## Phosphoserine aminotransferase (CHLRE_07g331550v5), Chlamydomonas reinhardtii

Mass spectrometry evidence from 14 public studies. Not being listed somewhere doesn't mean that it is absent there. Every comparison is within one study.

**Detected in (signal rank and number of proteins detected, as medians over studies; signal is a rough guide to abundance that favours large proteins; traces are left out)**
* cultured cells | #160 of 2600 (11 studies, middle half 160 to 290)

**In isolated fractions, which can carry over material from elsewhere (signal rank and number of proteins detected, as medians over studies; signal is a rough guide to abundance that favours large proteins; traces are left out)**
* cultured cells, membranes | #430 of 1800 (1 study)
* cultured cells, thylakoids | #480 of 2200 (1 study)

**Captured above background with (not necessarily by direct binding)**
* anti-HA pull-downs of plastid ribosomes (uL5c-HA) from Chlamydomonas reinhardtii CC-1690 cells vs anti-HA pull-downs from Chlamydomonas reinhardtii CC-1690 cells without HA-tagged protein; uL5c-HA pull-down vs untagged control, both at 25 °C: 17× (n=3)
* anti-HA pull-downs of plastid ribosomes (uL5c-HA) from Chlamydomonas reinhardtii CC-1690 cells vs anti-HA pull-downs from Chlamydomonas reinhardtii CC-1690 cells without HA-tagged protein; uL5c-HA pull-down vs untagged control, both after 15 min at 40 °C: 9.5× (n=3)
* anti-HA pull-downs of plastid ribosomes (uL5c-HA) from Chlamydomonas reinhardtii CC-1690 cells vs anti-HA pull-downs from Chlamydomonas reinhardtii CC-1690 cells without HA-tagged protein; uL5c-HA pull-down vs untagged control, both after 180 min at 40 °C: 22× (n=3)